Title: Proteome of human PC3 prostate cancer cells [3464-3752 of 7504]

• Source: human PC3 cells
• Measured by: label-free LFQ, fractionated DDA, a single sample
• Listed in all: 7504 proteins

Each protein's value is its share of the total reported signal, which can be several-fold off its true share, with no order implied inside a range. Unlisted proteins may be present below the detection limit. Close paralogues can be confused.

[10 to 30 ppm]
ABL1 (Tyrosine-protein kinase ABL1); ABR (Active breakpoint cluster region-related protein); ADAM10 (Disintegrin and metalloproteinase domain-containing protein 10); AGRN (Agrin); AJUBA (LIM domain-containing protein ajuba); AKT2 (non-specific serine/threonine protein kinase); ANAPC2 (Anaphase-promoting complex subunit 2); APOO (MICOS complex subunit MIC26); ARAF (Serine/threonine-protein kinase A-Raf); ARHGEF12 (Rho guanine nucleotide exchange factor 12); ARMC1 (Armadillo repeat-containing protein 1); ARMT1 (Damage-control phosphatase ARMT1); ASB9 (Ankyrin repeat and SOCS box protein 9); ASPSCR1 (Tether containing UBX domain for GLUT4); ATAD3B (ATPase family AAA domain-containing protein 3B); ATG4B (Cysteine protease ATG4B); AZI1 (5-azacytidine induced 1); B7Z4C7 (cDNA FLJ57321, moderately similar to Moesin); BAX (Apoptosis regulator BAX); BCKDHA (2-oxoisovalerate dehydrogenase subunit alpha, mitochondrial); BCL10 (B-cell lymphoma/leukemia 10).
C11orf98 (Uncharacterized protein C11orf98); C8orf33 (UPF0488 protein C8orf33); CARD19 (Caspase recruitment domain-containing protein 19); CASK (Peripheral plasma membrane protein CASK); CCNT1 (Cyclin-T1); CCT6B (T-complex protein 1 subunit zeta-2); CD2BP2 (CD2 antigen cytoplasmic tail-binding protein 2); CDC123 (Translation initiation factor eIF2 assembly protein); CDC40 (Pre-mRNA-processing factor 17); CDK9 (Cyclin-dependent kinase 9); CEP97 (Centrosomal protein of 97 kDa); CHD1L (Chromodomain-helicase-DNA-binding protein 1-like); CLCN7 (H(+)/Cl(-) exchange transporter 7); CLPTM1L (Lipid scramblase CLPTM1L); CNPY4 (Protein canopy homolog 4); CNTNAP5 (Contactin-associated protein-like 5); COA4 (Cytochrome c oxidase assembly factor 4 homolog, mitochondrial); COA7 (Cytochrome c oxidase assembly factor 7); COG7 (Conserved oligomeric Golgi complex subunit 7); COIL (Coilin); COQ5 (2-methoxy-6-polyprenyl-1,4-benzoquinol methylase, mitochondrial).
COQ9 (Ubiquinone biosynthesis protein COQ9, mitochondrial); COX6A1 (Cytochrome c oxidase subunit 6A1, mitochondrial); CRYZL1 (Quinone oxidoreductase-like protein 1); CUSTOS (Protein CUSTOS); CUTA (Protein CutA); CWC15 (Spliceosome-associated protein CWC15 homolog); DCBLD2 (Discoidin, CUB and LCCL domain-containing protein 2); DCD (Dermcidin); DCP1A (mRNA-decapping enzyme 1A); DDX52 (Probable ATP-dependent RNA helicase DDX52); DHFR (Dihydrofolate reductase); DKFZp686M0430 (Uncharacterized protein DKFZp686M0430); DNAJB12 (DnaJ homolog subfamily B member 12); DNAJC1 (DnaJ homolog subfamily C member 1); DNPH1 (5-hydroxymethyl-dUMP N-hydrolase); DOCK4 (Dedicator of cytokinesis protein 4); DPAGT1 (UDP-N-acetylglucosamine--dolichyl-phosphate N-acetylglucosaminephosphotransferase); DPM3 (Dolichol-phosphate mannosyltransferase subunit 3); DPP7 (Dipeptidyl peptidase 2); DPY19L1 (Protein C-mannosyl-transferase DPY19L1); EEPD1 (Endonuclease/exonuclease/phosphatase family domain-containing protein 1).
EHHADH (Peroxisomal bifunctional enzyme); EMC4 (ER membrane protein complex subunit 4); ERAL1 (GTPase Era, mitochondrial); ERCC2 (General transcription and DNA repair factor IIH helicase subunit XPD); ERCC3 (General transcription and DNA repair factor IIH helicase/translocase subunit XPB); ERI3 (ERI1 exoribonuclease 3); EXOSC5 (Exosome complex component RRP46); EXOSC8 (Exosome complex component RRP43); FADD (FAS-associated death domain protein); FLAD1 (FAD synthase); FN3K (Fructosamine-3-kinase); FNDC3B (Fibronectin type III domain-containing protein 3B); FOXK1 (Forkhead box protein K1); FOXRED1 (FAD-dependent oxidoreductase domain-containing protein 1); FXYD5 (FXYD domain-containing ion transport regulator 5); FZD6 (Frizzled-6); GEMIN2 (Gem-associated protein 2); GID8 (Glucose-induced degradation protein 8 homolog); GIT1 (ARF GTPase-activating protein GIT1); GLTP (Glycolipid transfer protein); GLYR1 (Cytokine-like nuclear factor N-PAC).
GNAI3 (Guanine nucleotide-binding protein G(i) subunit alpha-3); GNG2 (Guanine nucleotide-binding protein G(I)/G(S)/G(O) subunit gamma-2); GOLM1 (Golgi membrane protein 1); GOLM2 (Protein GOLM2); GPRC5C (G-protein coupled receptor family C group 5 member C); GTF2B (Transcription initiation factor IIB); GTF2E1 (General transcription factor IIE subunit 1); GTF3C2 (General transcription factor 3C polypeptide 2); GTF3C3 (General transcription factor 3C polypeptide 3); HDAC7 (Histone deacetylase 7); HDHD3 (Haloacid dehalogenase-like hydrolase domain-containing protein 3); HEATR6 (HEAT repeat-containing protein 6); HECTD4 (Probable E3 ubiquitin-protein ligase HECTD4); HGFAC (Hepatocyte growth factor activator serine protease); HIGD1A (HIG1 domain family member 1A, mitochondrial); HLCS (Biotin--protein ligase); HRAS (GTPase HRas); HSDL1 (Inactive hydroxysteroid dehydrogenase-like protein 1); IFIT1 (Antiviral innate immune response effector IFIT1); IFT25 (Intraflagellar transport protein 25 homolog); IFT27 (Intraflagellar transport protein 27 homolog).
IGF2BP1 (Insulin-like growth factor 2 mRNA-binding protein 1); IKBKG (NF-kappa-B essential modulator); INCENP (Inner centromere protein); ITGAV (Integrin alpha-V); ITPK1 (Inositol-tetrakisphosphate 1-kinase); IWS1 (Protein IWS1 homolog); JAGN1 (Protein jagunal homolog 1); JMJD1C (Probable JmjC domain-containing histone demethylation protein 2C); KCTD12 (BTB/POZ domain-containing protein KCTD12); KDM2A (Lysine-specific demethylase 2A); KDSR (3-ketodihydrosphingosine reductase); KIAA2013 (Uncharacterized protein KIAA2013); KIF15 (Kinesin-like protein KIF15); KIF1B (Kinesin-like protein KIF1B); KIF22 (Kinesin-like protein KIF22); LLGL1 (Lethal(2) giant larvae protein homolog 1); LPXN (Leupaxin); LRCH3 (DISP complex protein LRCH3); LTBP1 (Latent-transforming growth factor beta-binding protein 1); MACROD1 (ADP-ribose glycohydrolase MACROD1); MALT1 (Mucosa-associated lymphoid tissue lymphoma translocation protein 1).
MAN1B1 (Endoplasmic reticulum mannosyl-oligosaccharide 1,2-alpha-mannosidase); MAP7 (Ensconsin); MCCC1 (Methylcrotonoyl-CoA carboxylase subunit alpha, mitochondrial); MEAK7 (MTOR-associated protein MEAK7); MED14 (Mediator of RNA polymerase II transcription subunit 14); MED15 (Mediator of RNA polymerase II transcription subunit 15); MFSD10 (Major facilitator superfamily domain-containing protein 10); MGMT (Methylated-DNA--protein-cysteine methyltransferase); MICALL1 (MICAL-like protein 1); MIOS (GATOR2 complex protein MIOS); MKLN1 (Muskelin); MMTAG2 (Multiple myeloma tumor-associated protein 2); MORF4L1 (Mortality factor 4-like protein 1); MPHOSPH8 (M-phase phosphoprotein 8); MRPL14 (Large ribosomal subunit protein uL14m); MRPL16 (Large ribosomal subunit protein uL16m); MRPL23 (Large ribosomal subunit protein uL23m); MRPL24 (Large ribosomal subunit protein uL24m); MRPL27 (Large ribosomal subunit protein bL27m); MRPL48 (Large ribosomal subunit protein mL48); MRPL9 (Large ribosomal subunit protein bL9m).
MSI1 (RNA-binding protein Musashi homolog 1); MT-ATP8 (ATP synthase F(0) complex subunit 8); MTCH1 (Mitochondrial carrier homolog 1); MTIF2 (Translation initiation factor IF-2, mitochondrial); MYLK (Myosin light chain kinase, smooth muscle); NAA35 (N-alpha-acetyltransferase 35, NatC auxiliary subunit); NCDN (Neurochondrin); NCKIPSD (NCK-interacting protein with SH3 domain); NDE1 (Nuclear distribution protein nudE homolog 1); NDUFA2 (NADH dehydrogenase [ubiquinone] 1 alpha subcomplex subunit 2); NDUFAF3 (NADH dehydrogenase [ubiquinone] 1 alpha subcomplex assembly factor 3); NDUFAF7 (Protein arginine methyltransferase NDUFAF7, mitochondrial); NDUFB3 (NADH dehydrogenase [ubiquinone] 1 beta subcomplex subunit 3); NDUFB7 (NADH dehydrogenase [ubiquinone] 1 beta subcomplex subunit 7); NDUFS4 (NADH dehydrogenase [ubiquinone] iron-sulfur protein 4, mitochondrial); NDUFS8 (NADH dehydrogenase [ubiquinone] iron-sulfur protein 8, mitochondrial); NEK7 (Serine/threonine-protein kinase Nek7); NLE1 (Notchless protein homolog 1); NLN (Neurolysin, mitochondrial); NMRAL1 (NmrA-like family domain-containing protein 1); NSUN5 (28S rRNA (cytosine-C(5))-methyltransferase).
NUBP1 (Cytosolic Fe-S cluster assembly factor NUBP1); NUDT1 (Oxidized purine nucleoside triphosphate hydrolase); NUDT4 (Diphosphoinositol polyphosphate phosphohydrolase 2); ODR4 (Protein odr-4 homolog); OSBPL10 (Oxysterol-binding protein-related protein 10); OSBPL11 (Oxysterol-binding protein-related protein 11); PARP14 (Protein mono-ADP-ribosyltransferase PARP14); PAXBP1 (PAX3- and PAX7-binding protein 1); PCCA (Propionyl-CoA carboxylase alpha chain, mitochondrial); PCF11 (Pre-mRNA cleavage complex 2 protein Pcf11); PDPK1/PDPK2P (3-phosphoinositide-dependent protein kinase 1); PDXP (Chronophin); PEF1 (Peflin); PHAX (Phosphorylated adapter RNA export protein); PLCL1 (Inactive phospholipase C-like protein 1); PLEKHG3 (Pleckstrin homology domain-containing family G member 3); POLR2G (DNA-directed RNA polymerase II subunit RPB7); POLR2J/POLR2J2/POLR2J3 (DNA-directed RNA polymerase II subunit RPB11-a); PRMT3 (Protein arginine N-methyltransferase 3); PSEN1 (Presenilin-1); PXDN (Peroxidasin homolog).
RAB4A (Ras-related protein Rab-4A); RABGEF1 (Rab5 GDP/GTP exchange factor); RABGGTB (Geranylgeranyl transferase type-2 subunit beta); RABL3 (Rab-like protein 3); RALGAPA1 (Ral GTPase-activating protein subunit alpha-1); RALGAPB (Ral GTPase-activating protein subunit beta); RANBP9 (Ran-binding protein 9); RBBP6 (E3 ubiquitin-protein ligase RBBP6); RBM5 (RNA-binding protein 5); RBMS2 (RNA-binding motif, single-stranded-interacting protein 2); RFX1 (MHC class II regulatory factor RFX1); RHOF (Rho-related GTP-binding protein RhoF); RHOT1 (Mitochondrial Rho GTPase); RIDA (2-iminobutanoate/2-iminopropanoate deaminase); RNASEH2A (Ribonuclease H2 subunit A); RP2 (Protein XRP2); RPP40 (Ribonuclease P protein subunit p40); RPRD1A (Regulation of nuclear pre-mRNA domain-containing protein 1A); RPS19BP1 (Active regulator of SIRT1); SAAL1 (Protein SAAL1); SACS (Sacsin).
SCAF1 (Splicing factor, arginine/serine-rich 19); SCO1 (Protein SCO1 homolog, mitochondrial); SCO2 (Protein SCO2 homolog, mitochondrial); SDCBP (Syntenin-1); SENP3 (Sentrin-specific protease 3); SERPINE2; SGPP1 (Sphingosine-1-phosphate phosphatase 1); SGSH (N-sulphoglucosamine sulphohydrolase); SIPA1L3 (Signal-induced proliferation-associated 1-like protein 3); SLC12A4 (Solute carrier family 12 member 4); SLC25A19 (Mitochondrial thiamine pyrophosphate carrier); SLC27A3 (Long-chain fatty acid transport protein 3); SLC29A1 (Equilibrative nucleoside transporter 1); SLC35E1 (Solute carrier family 35 member E1); SLX9 (Ribosome biogenesis protein SLX9 homolog); SMG9 (Nonsense-mediated mRNA decay factor SMG9); SNAPIN (SNARE-associated protein Snapin); SNX15 (Sorting nexin-15); SNX4 (Sorting nexin-4); SNX8 (Sorting nexin-8); SOD3 (Extracellular superoxide dismutase [Cu-Zn]).
SPAG1; SPCS3 (Signal peptidase complex subunit 3); SRSF4 (Serine/arginine-rich splicing factor 4); SSR3 (Translocon-associated protein subunit gamma); STK38 (Serine/threonine-protein kinase 38); STRN4 (Striatin-4); STX8 (Syntaxin-8); SYTL2 (Synaptotagmin-like protein 2); SYVN1 (E3 ubiquitin-protein ligase synoviolin); SZRD1 (SUZ RNA-binding domain-containing); TAB1 (TGF-beta-activated kinase 1 and MAP3K7-binding protein 1); TBC1D10B (TBC1 domain family member 10B); TCAF1 (TRPM8 channel-associated factor 1); TENT4A (Terminal nucleotidyltransferase 4A); THADA (tRNA (32-2'-O)-methyltransferase regulator THADA); TJAP1 (Tight junction-associated protein 1); TMEM30A (Cell cycle control protein 50A); TMEM41A (Transmembrane protein 41A); TMUB1 (Transmembrane and ubiquitin-like domain-containing protein 1); TMX4 (Thioredoxin-related transmembrane protein 4); TOM1L2 (TOM1-like protein 2).
TPBG (Trophoblast glycoprotein); TRAF2 (TNF receptor-associated factor 2); TRAPPC4 (Trafficking protein particle complex subunit 4); TRMT1L (tRNA (guanine(27)-N(2))-dimethyltransferase); TRUB1 (Pseudouridylate synthase TRUB1); TSSC4 (U5 small nuclear ribonucleoprotein TSSC4); TTC27 (Tetratricopeptide repeat protein 27); TUBGCP5 (Gamma-tubulin complex component 5); TXN2 (Thioredoxin, mitochondrial); UBAP2 (Ubiquitin-associated protein 2); UBE2H (Ubiquitin-conjugating enzyme E2 H); UBE2Q1 (Ubiquitin-conjugating enzyme E2 Q1); UFSP2 (Ufm1-specific protease 2); ULK1 (Serine/threonine-protein kinase ULK1); UPF3B (Regulator of nonsense transcripts 3B); URB2 (Unhealthy ribosome biogenesis protein 2 homolog); USP25 (Ubiquitin carboxyl-terminal hydrolase 25); USP34 (Ubiquitin carboxyl-terminal hydrolase 34); USP8 (Ubiquitin carboxyl-terminal hydrolase 8); UTP11 (Probable U3 small nucleolar RNA-associated protein 11); VPS33B (Vacuolar protein sorting-associated protein 33B).
VPS41 (Vacuolar protein sorting-associated protein 41 homolog); WAPL (Wings apart-like protein homolog); WDR26 (WD repeat-containing protein 26); WDR4 (tRNA (guanine-N(7)-)-methyltransferase non-catalytic subunit WDR4); WDR70 (WD repeat-containing protein 70); XPNPEP3 (Xaa-Pro aminopeptidase 3); XYLB (Xylulose kinase); YIF1A (Protein YIF1A); YTHDC1 (YTH domain-containing protein 1); YTHDC2 (3'-5' RNA helicase YTHDC2); ZC3H7A (Zinc finger CCCH domain-containing protein 7A); ZDHHC5 (Palmitoyltransferase ZDHHC5); ZFAND1 (AN1-type zinc finger protein 1); ZMYND8 (MYND-type zinc finger-containing chromatin reader ZMYND8); ZNHIT2 (Zinc finger HIT domain-containing protein 2); ZZEF1 (Zinc finger ZZ-type and EF-hand domain-containing protein 1).